Saccharomyces cerevisiae MAK10 – N-alpha-acetyltransferase 35, NatC auxiliary subunit [Q02197]

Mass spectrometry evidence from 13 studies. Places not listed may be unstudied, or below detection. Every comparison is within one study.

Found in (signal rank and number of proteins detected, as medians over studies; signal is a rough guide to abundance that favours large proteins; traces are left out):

cultured cells | #2000 of 4100 (13 studies, middle half 1400 to 2500)

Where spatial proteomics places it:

cytosol | yeast cells

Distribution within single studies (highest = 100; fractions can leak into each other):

fractions of cultured cells: 78,000 g pellet 100, 24,000 g pellet 39, 12,000 g pellet 23, cytosol 20, down to 3,000 g pellet 3